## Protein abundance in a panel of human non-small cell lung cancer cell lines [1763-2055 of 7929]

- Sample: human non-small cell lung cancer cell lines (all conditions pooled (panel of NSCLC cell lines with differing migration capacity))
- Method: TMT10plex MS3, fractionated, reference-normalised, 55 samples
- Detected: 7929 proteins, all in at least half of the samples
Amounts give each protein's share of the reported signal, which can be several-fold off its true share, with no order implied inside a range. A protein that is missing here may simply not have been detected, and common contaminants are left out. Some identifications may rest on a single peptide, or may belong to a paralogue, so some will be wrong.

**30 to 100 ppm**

| symbol | accession | protein name |
| --- | --- | --- |
| ABI1 | Q8IZP0 | Abl interactor 1 |
| ABRAXAS2 | Q15018 | BRISC complex subunit Abraxas 2 |
| ACSL1 | P33121 | Long-chain-fatty-acid--CoA ligase 1 |
| ADD1 | P35611 | Alpha-adducin |
| ADPRS | Q9NX46 | ADP-ribosylhydrolase ARH3 |
| ADSS2 | P30520 | Adenylosuccinate synthetase isozyme 2 |
| AFG2B | Q9BVQ7 | ATPase family gene 2 protein homolog B |
| AFG3L2 | Q9Y4W6 | Mitochondrial inner membrane m-AAA protease component AFG3L2 |
| ANP32E | Q9BTT0 | Acidic leucine-rich nuclear phosphoprotein 32 family member E |
| ARHGAP12 | Q8IWW6 | Rho GTPase-activating protein 12 |
| ARRB1 | P49407 | Beta-arrestin-1 |
| ART4 | Q93070 | Ecto-ADP-ribosyltransferase 4 |
| ASCC3 | Q8N3C0 | Activating signal cointegrator 1 complex subunit 3 |
| ASPSCR1 | Q9BZE9 | Tether containing UBX domain for GLUT4 |
| ATP5PD | O75947 | ATP synthase peripheral stalk subunit d, mitochondrial |
| ATP6V0D1 | P61421 | V-type proton ATPase subunit d 1 |
| ATP6V1E2 | Q96A05 | V-type proton ATPase subunit E 2 |
| BAX | Q07812 | Apoptosis regulator BAX |
| BCAS2 | O75934 | Pre-mRNA-splicing factor SPF27 |
| BCCIP | Q9P287 | BRCA2 and CDKN1A-interacting protein |
| BDH2 | Q9BUT1 | Dehydrogenase/reductase SDR family member 6 |
| BICD2 | Q8TD16 | Protein bicaudal D homolog 2 |
| BIRC6 | Q9NR09 | Dual E2 ubiquitin-conjugating enzyme/E3 ubiquitin-protein ligase BIRC6 |
| BOD1L1 | Q8NFC6 | Biorientation of chromosomes in cell division protein 1-like 1 |
| BUD31 | P41223 | Protein BUD31 homolog |
| CAB39 | Q9Y376 | Calcium-binding protein 39 |
| CAPZA2 | P47755 | F-actin-capping protein subunit alpha-2 |
| CC2D1A | Q6P1N0 | Coiled-coil and C2 domain-containing protein 1A |
| CCDC22 | O60826 | Coiled-coil domain-containing protein 22 |
| CCS | O14618 | Copper chaperone for superoxide dismutase |
| CD55 | P08174 | Complement decay-accelerating factor |
| CDC42 | P60953 | Cell division control protein 42 homolog |
| CDK5RAP3 | Q96JB5 | CDK5 regulatory subunit-associated protein 3 |
| CDO1 | Q16878 | Cysteine dioxygenase type 1 |
| CENPF | P49454 | Centromere protein F |
| CETN2 | P41208 | Centrin-2 |
| CHD1 | O14646 | Chromodomain-helicase-DNA-binding protein 1 |
| CHMP2B | Q9UQN3 | Charged multivesicular body protein 2b |
| CHMP5 | Q9NZZ3 | Charged multivesicular body protein 5 |
| CIT | O14578 | Citron Rho-interacting kinase |
| CLASP1 | Q7Z460 | CLIP-associating protein 1 |
| CLPP | Q16740 | ATP-dependent Clp protease proteolytic subunit, mitochondrial |
| CNOT2 | Q9NZN8 | CCR4-NOT transcription complex subunit 2 |
| COPG2 | Q9UBF2 | Coatomer subunit gamma-2 |
| CRABP2 | P29373 | Cellular retinoic acid-binding protein 2 |
| CSNK2A2 | P19784 | Casein kinase II subunit alpha' |
| CTR9 | Q6PD62 | RNA polymerase-associated protein CTR9 homolog |
| CTSA | P10619 | Lysosomal protective protein |
| CWF19L1 | Q69YN2 | CWF19-like protein 1 |
| DCK | P27707 | Deoxycytidine kinase |
| DCXR | Q7Z4W1 | L-xylulose reductase |
| DDI2 | Q5TDH0 | Protein DDI1 homolog 2 |
| DDX10 | Q13206 | Probable ATP-dependent RNA helicase DDX10 |
| DDX39A | O00148 | ATP-dependent RNA helicase DDX39A |
| DDX50 | Q9BQ39 | ATP-dependent RNA helicase DDX50 |
| DHX16 | O60231 | Pre-mRNA-splicing factor ATP-dependent RNA helicase DHX16 |
| DIABLO | Q9NR28 | Diablo IAP-binding mitochondrial protein |
| DNAAF5 | Q86Y56 | Dynein axonemal assembly factor 5 |
| DNAJA3 | Q96EY1 | DnaJ homolog subfamily A member 3, mitochondrial |
| DNASE2 | O00115 | Deoxyribonuclease-2-alpha |
| DUT | P33316 | Deoxyuridine 5'-triphosphate nucleotidohydrolase, mitochondrial |
| EIF2B1 | Q14232 | Translation initiation factor eIF2B subunit alpha |
| EIF3K | Q9UBQ5 | Eukaryotic translation initiation factor 3 subunit K |
| EMC1 | Q8N766 | ER membrane protein complex subunit 1 |
| EMC2 | Q15006 | ER membrane protein complex subunit 2 |
| EMG1 | Q92979 | Ribosomal RNA small subunit methyltransferase NEP1 |
| ERLEC1 | Q96DZ1 | Endoplasmic reticulum lectin 1 |
| ESF1 | Q9H501 | ESF1 homolog |
| EXOC2 | Q96KP1 | Exocyst complex component 2 |
| EXOC5 | O00471 | Exocyst complex component 5 |
| EXOSC10 | Q01780 | Exosome complex component 10 |
| F11R | Q9Y624 | Junctional adhesion molecule A |
| FAHD1 | Q6P587 | Oxaloacetate tautomerase FAHD1, mitochondrial |
| FAM114A1 | Q8IWE2 | Protein NOXP20 |
| FAM114A2 | Q9NRY5 | Protein FAM114A2 |
| FAM91A1 | Q658Y4 | Protein FAM91A1 |
| FAM98B | Q52LJ0 | Protein FAM98B |
| FARP1 | Q9Y4F1 | FERM, ARHGEF and pleckstrin domain-containing protein 1 |
| FECH | P22830 | Ferrochelatase, mitochondrial |
| FHL1 | Q13642 | Four and a half LIM domains protein 1 |
| FMR1 | Q06787 | Fragile X messenger ribonucleoprotein 1 |
| FNBP1 | Q96RU3 | Formin-binding protein 1 |
| FNBP1L | Q5T0N5 | Formin-binding protein 1-like |
| FTSJ3 | Q8IY81 | pre-rRNA 2'-O-ribose RNA methyltransferase FTSJ3 |
| FXR2 | P51116 | RNA-binding protein FXR2 |
| GAK | O14976 | Cyclin-G-associated kinase |
| GALM | Q96C23 | Galactose mutarotase |
| GATAD2A | Q86YP4 | Transcriptional repressor p66-alpha |
| GBF1 | Q92538 | Golgi-specific brefeldin A-resistance guanine nucleotide exchange factor 1 |
| GCA | P28676 | Grancalcin |
| GGPS1 | O95749 | Geranylgeranyl pyrophosphate synthase |
| GLUL | P15104 | Glutamine synthetase |
| GMPPA | Q96IJ6 | Mannose-1-phosphate guanylyltransferase regulatory subunit alpha |
| GMPR2 | Q9P2T1 | GMP reductase 2 |
| GNPNAT1 | Q96EK6 | Glucosamine 6-phosphate N-acetyltransferase |
| GPATCH8 | Q9UKJ3 | G patch domain-containing protein 8 |
| GPD1L | Q8N335 | Glycerol-3-phosphate dehydrogenase 1-like protein |
| GPKOW | Q92917 | G-patch domain and KOW motifs-containing protein |
| GRB2 | P62993 | Growth factor receptor-bound protein 2 |
| GRHPR | Q9UBQ7 | Glyoxylate reductase/hydroxypyruvate reductase |
| GSTM3 | P21266 | Glutathione S-transferase Mu 3 |
| GTF3C4 | Q9UKN8 | General transcription factor 3C polypeptide 4 |
| GTPBP10 | A4D1E9 | GTP-binding protein 10 |
| GYG1 | P46976 | Glycogenin-1 |
| H2AC11 | P0C0S8 | Histone H2A type 1 |
| HDHD5 | Q9BXW7 | Haloacid dehalogenase-like hydrolase domain-containing 5 |
| HIP1R | O75146 | Huntingtin-interacting protein 1-related protein |
| HNRNPH2 | P55795 | Heterogeneous nuclear ribonucleoprotein H2 |
| HNRNPLL | Q8WVV9 | Heterogeneous nuclear ribonucleoprotein L-like |
| HP1BP3 | Q5SSJ5 | Heterochromatin protein 1-binding protein 3 |
| HSDL2 | Q6YN16 | Hydroxysteroid dehydrogenase-like protein 2 |
| HSPA13 | P48723 | Heat shock 70 kDa protein 13 |
| ICAM1 | P05362 | Intercellular adhesion molecule 1 |
| INTS13 | Q9NVM9 | Integrator complex subunit 13 |
| ISG15 | P05161 | Ubiquitin-like protein ISG15 |
| ISYNA1 | Q9NPH2 | Inositol-3-phosphate synthase 1 |
| ITGB4 | P16144 | Integrin beta-4 |
| ITPRID2 | P28290 | Protein ITPRID2 |
| ITSN2 | Q9NZM3 | Intersectin-2 |
| JPT1 | Q9UK76 | Jupiter microtubule associated homolog 1 |
| KIAA1217 | Q5T5P2 | Sickle tail protein homolog |
| KIF13B | Q9NQT8 | Kinesin-like protein KIF13B |
| KIF3B | O15066 | Kinesin-like protein KIF3B |
| LAMTOR2 | Q9Y2Q5 | Ragulator complex protein LAMTOR2 |
| LARP4B | Q92615 | La-related protein 4B |
| LCP1 | P13796 | Plastin-2 |
| LETM1 | O95202 | Mitochondrial proton/calcium exchanger protein |
| LRP1 | Q07954 | Prolow-density lipoprotein receptor-related protein 1 |
| MAD2L1 | Q13257 | Mitotic spindle assembly checkpoint protein MAD2A |
| MAGEA4 | P43358 | Melanoma-associated antigen 4 |
| MAN2B1 | O00754 | Lysosomal alpha-mannosidase |
| MAP2 | P11137 | Microtubule-associated protein 2 |
| MAP2K1 | Q02750 | Dual specificity mitogen-activated protein kinase kinase 1 |
| MAP4K4 | O95819 | Mitogen-activated protein kinase kinase kinase kinase 4 |
| MAP7 | Q14244 | Ensconsin |
| MAP7D1 | Q3KQU3 | MAP7 domain-containing protein 1 |
| MAPK15 | Q8TD08 | Mitogen-activated protein kinase 15 |
| MAPRE3 | Q9UPY8 | Microtubule-associated protein RP/EB family member 3 |
| MARCKSL1 | P49006 | MARCKS-related protein |
| MDC1 | Q14676 | Mediator of DNA damage checkpoint protein 1 |
| METAP1 | P53582 | Methionine aminopeptidase 1 |
| MKI67 | P46013 | Proliferation marker protein Ki-67 |
| MRPL13 | Q9BYD1 | Large ribosomal subunit protein uL13m |
| MRPL15 | Q9P015 | Large ribosomal subunit protein uL15m |
| MRPL16 | Q9NX20 | Large ribosomal subunit protein uL16m |
| MRPL19 | P49406 | Large ribosomal subunit protein bL19m |
| MRPL3 | P09001 | Large ribosomal subunit protein uL3m |
| MRPL39 | Q9NYK5 | Large ribosomal subunit protein mL39 |
| MRPL43 | Q8N983 | Large ribosomal subunit protein mL43 |
| MRPL45 | Q9BRJ2 | Large ribosomal subunit protein mL45 |
| MRPL46 | Q9H2W6 | Large ribosomal subunit protein mL46 |
| MRPL48 | Q96GC5 | Large ribosomal subunit protein mL48 |
| MRPS28 | Q9Y2Q9 | Small ribosomal subunit protein bS1m |
| MRPS5 | P82675 | Small ribosomal subunit protein uS5m |
| MRPS9 | P82933 | Small ribosomal subunit protein uS9m |
| MT1G | P13640 | Metallothionein-1G |
| MTA1 | Q13330 | Metastasis-associated protein MTA1 |
| MVD | P53602 | Diphosphomevalonate decarboxylase |
| NAGK | Q9UJ70 | N-acetyl-D-glucosamine kinase |
| NCBP3 | Q53F19 | Nuclear cap-binding protein subunit 3 |
| NDUFA9 | Q16795 | NADH dehydrogenase [ubiquinone] 1 alpha subcomplex subunit 9, mitochondrial |
| NDUFB10 | O96000 | NADH dehydrogenase [ubiquinone] 1 beta subcomplex subunit 10 |
| NDUFS8 | O00217 | NADH dehydrogenase [ubiquinone] iron-sulfur protein 8, mitochondrial |
| NFS1 | Q9Y697 | Cysteine desulfurase |
| NHP2 | Q9NX24 | H/ACA ribonucleoprotein complex subunit 2 |
| NIP7 | Q9Y221 | 60S ribosome subunit biogenesis protein NIP7 homolog |
| NIT1 | Q86X76 | Deaminated glutathione amidase |
| NOL11 | Q9H8H0 | Nucleolar protein 11 |
| NOL6 | Q9H6R4 | Nucleolar protein 6 |
| NOP10 | Q9NPE3 | H/ACA ribonucleoprotein complex subunit 3 |
| NOP16 | Q9Y3C1 | Nucleolar protein 16 |
| NUBP1 | P53384 | Cytosolic Fe-S cluster assembly factor NUBP1 |
| NUDT9 | Q9BW91 | ADP-ribose pyrophosphatase, mitochondrial |
| NUMBL | Q9Y6R0 | Numb-like protein |
| NUP160 | Q12769 | Nuclear pore complex protein Nup160 |
| OPLAH | O14841 | 5-oxoprolinase |
| OSTF1 | Q92882 | Osteoclast-stimulating factor 1 |
| OXSR1 | O95747 | Serine/threonine-protein kinase OSR1 |
| P4HA2 | O15460 | Prolyl 4-hydroxylase subunit alpha-2 |
| PABPN1 | Q86U42 | Polyadenylate-binding protein 2 |
| PAK1 | Q13153 | Serine/threonine-protein kinase PAK 1 |
| PALM2AKAP2 | Q9Y2D5 | PALM2-AKAP2 fusion protein |
| PAPOLA | P51003 | Poly(A) polymerase alpha |
| PAXX | Q9BUH6 | Protein PAXX |
| PDCD4 | Q53EL6 | Programmed cell death protein 4 |
| PEA15 | Q15121 | Astrocytic phosphoprotein PEA-15 |
| PELO | Q9BRX2 | Protein pelota homolog |
| PHF6 | Q8IWS0 | PHD finger protein 6 |
| PLBD2 | Q8NHP8 | Putative phospholipase B-like 2 |
| PLCB3 | Q01970 | 1-phosphatidylinositol 4,5-bisphosphate phosphodiesterase beta-3 |
| PLRG1 | O43660 | Pleiotropic regulator 1 |
| PLXNB2 | O15031 | Plexin-B2 |
| POR | P16435 | NADPH--cytochrome P450 reductase |
| PPP4R1 | Q8TF05 | Serine/threonine-protein phosphatase 4 regulatory subunit 1 |
| PPP6C | O00743 | Serine/threonine-protein phosphatase 6 catalytic subunit |
| PPT1 | P50897 | Palmitoyl-protein thioesterase 1 |
| PRTFDC1 | Q9NRG1 | Phosphoribosyltransferase domain-containing protein 1 |
| PSMB8 | P28062 | Proteasome subunit beta type-8 |
| PSME3IP1 | Q9GZU8 | PSME3-interacting protein |
| PTBP3 | O95758 | Polypyrimidine tract-binding protein 3 |
| PTGR2 | Q8N8N7 | Prostaglandin reductase 2 |
| PTPN12 | Q05209 | Tyrosine-protein phosphatase non-receptor type 12 |
| PTPN23 | Q9H3S7 | Tyrosine-protein phosphatase non-receptor type 23 |
| PYM1 | Q9BRP8 | Partner of Y14 and mago |
| Q6ZSR9 | Q6ZSR9 | Uncharacterized protein FLJ45252 |
| QNG1 | Q5T6V5 | Queuosine 5'-phosphate N-glycosylase/hydrolase |
| QPRT | Q15274 | Nicotinate-nucleotide pyrophosphorylase [carboxylating] |
| QRICH1 | Q2TAL8 | Transcriptional regulator QRICH1 |
| QTRT1 | Q9BXR0 | Queuine tRNA-ribosyltransferase catalytic subunit 1 |
| RBM15 | Q96T37 | RNA-binding protein 15 |
| RBM19 | Q9Y4C8 | Probable RNA-binding protein 19 |
| RBM47 | A0AV96 | RNA-binding protein 47 |
| RBMS2 | Q15434 | RNA-binding motif, single-stranded-interacting protein 2 |
| REPS1 | Q96D71 | RalBP1-associated Eps domain-containing protein 1 |
| RFC4 | P35249 | Replication factor C subunit 4 |
| RNF20 | Q5VTR2 | E3 ubiquitin-protein ligase BRE1A |
| RPE | Q96AT9 | Ribulose-phosphate 3-epimerase |
| RPL19 | P84098 | Large ribosomal subunit protein eL19 |
| RPL27 | P61353 | Large ribosomal subunit protein eL27 |
| RPL37AP8 | A6NKH3 | Putative ribosomal protein eL43-like |
| RPL38 | P63173 | Large ribosomal subunit protein eL38 |
| RPP30 | P78346 | Ribonuclease P protein subunit p30 |
| RPS23 | P62266 | Small ribosomal subunit protein uS12 |
| RRM2 | P31350 | Ribonucleoside-diphosphate reductase subunit M2 |
| RRP12 | Q5JTH9 | RRP12-like protein |
| RRP15 | Q9Y3B9 | RRP15-like protein |
| RRS1 | Q15050 | Ribosome biogenesis regulatory protein homolog |
| SAMHD1 | Q9Y3Z3 | Deoxynucleoside triphosphate triphosphohydrolase SAMHD1 |
| SARS2 | Q9NP81 | Serine--tRNA ligase, mitochondrial |
| SBNO1 | A3KN83 | Protein strawberry notch homolog 1 |
| SCAF8 | Q9UPN6 | SR-related and CTD-associated factor 8 |
| SCCPDH | Q8NBX0 | Saccharopine dehydrogenase-like oxidoreductase |
| SCYL1 | Q96KG9 | N-terminal kinase-like protein |
| SEC23B | Q15437 | Protein transport protein Sec23B |
| SEC24A | O95486 | Protein transport protein Sec24A |
| SEC24B | O95487 | Protein transport protein Sec24B |
| SEPHS1 | P49903 | Selenide, water dikinase 1 |
| SET | Q01105 | Protein SET |
| SF3A2 | Q15428 | Splicing factor 3A subunit 2 |
| SFXN3 | Q9BWM7 | Sideroflexin-3 |
| SH3PXD2B | A1X283 | SH3 and PX domain-containing protein 2B |
| SKIC2 | Q15477 | Superkiller complex protein 2 |
| SKIC3 | Q6PGP7 | Superkiller complex protein 3 |
| SKIC8 | Q9GZS3 | Superkiller complex protein 8 |
| SLC25A11 | Q02978 | Mitochondrial 2-oxoglutarate/malate carrier protein |
| SLFN5 | Q08AF3 | Schlafen family member 5 |
| SNAP29 | O95721 | Synaptosomal-associated protein 29 |
| SNX27 | Q96L92 | Sorting nexin-27 |
| SRP19 | P09132 | Signal recognition particle 19 kDa protein |
| SRPK1 | Q96SB4 | SRSF protein kinase 1 |
| SRPRA | P08240 | Signal recognition particle receptor subunit alpha |
| SRSF10 | O75494 | Serine/arginine-rich splicing factor 10 |
| STRIP1 | Q5VSL9 | Striatin-interacting protein 1 |
| SUGP1 | Q8IWZ8 | SURP and G-patch domain-containing protein 1 |
| SUMO3 | P55854 | Small ubiquitin-related modifier 3 |
| SWAP70 | Q9UH65 | Switch-associated protein 70 |
| SYAP1 | Q96A49 | Synapse-associated protein 1 |
| TARS2 | Q9BW92 | Threonine--tRNA ligase, mitochondrial |
| THOC1 | Q96FV9 | THO complex subunit 1 |
| THOC3 | Q96J01 | THO complex subunit 3 |
| TIMM8B | Q9Y5J9 | Mitochondrial import inner membrane translocase subunit Tim8 B |
| TMA16 | Q96EY4 | Translation machinery-associated protein 16 |
| TNPO3 | Q9Y5L0 | Transportin-3 |
| TOLLIP | Q9H0E2 | Toll-interacting protein |
| TOR1AIP1 | Q5JTV8 | Torsin-1A-interacting protein 1 |
| TRIP12 | Q14669 | E3 ubiquitin-protein ligase TRIP12 |
| TRNT1 | Q96Q11 | CCA tRNA nucleotidyltransferase 1, mitochondrial |
| TUBGCP2 | Q9BSJ2 | Gamma-tubulin complex component 2 |
| TWF2 | Q6IBS0 | Twinfilin-2 |
| TYMP | P19971 | Thymidine phosphorylase |
| UBAP2 | Q5T6F2 | Ubiquitin-associated protein 2 |
| UBE2C | O00762 | Ubiquitin-conjugating enzyme E2 C |
| UBE3A | Q05086 | Ubiquitin-protein ligase E3A |
| UBXN7 | O94888 | UBX domain-containing protein 7 |
| USP24 | Q9UPU5 | Ubiquitin carboxyl-terminal hydrolase 24 |
| USP47 | Q96K76 | Ubiquitin carboxyl-terminal hydrolase 47 |
| USP8 | P40818 | Ubiquitin carboxyl-terminal hydrolase 8 |
| UTP15 | Q8TED0 | U3 small nucleolar RNA-associated protein 15 homolog |
| UTP4 | Q969X6 | U3 small nucleolar RNA-associated protein 4 homolog |
| VCPIP1 | Q96JH7 | Deubiquitinating protein VCPIP1 |
| VDAC3 | Q9Y277 | Non-selective voltage-gated ion channel VDAC3 |
| VPS33B | Q9H267 | Vacuolar protein sorting-associated protein 33B |
| VPS37B | Q9H9H4 | Vacuolar protein sorting-associated protein 37B |
| VWA8 | A3KMH1 | von Willebrand factor A domain-containing protein 8 |
| WASHC2A | Q641Q2 | WASH complex subunit 2A |
| WDR3 | Q9UNX4 | WD repeat-containing protein 3 |
| WDR33 | Q9C0J8 | pre-mRNA 3' end processing protein WDR33 |
| WDR44 | Q5JSH3 | WD repeat-containing protein 44 |
| WRNIP1 | Q96S55 | ATPase WRNIP1 |
| YAP1 | P46937 | Transcriptional coactivator YAP1 |
| YTHDF3 | Q7Z739 | YTH domain-containing family protein 3 |
| ZCCHC8 | Q6NZY4 | Zinc finger CCHC domain-containing protein 8 |
| ZNF622 | Q969S3 | Cytoplasmic 60S subunit biogenesis factor ZNF622 |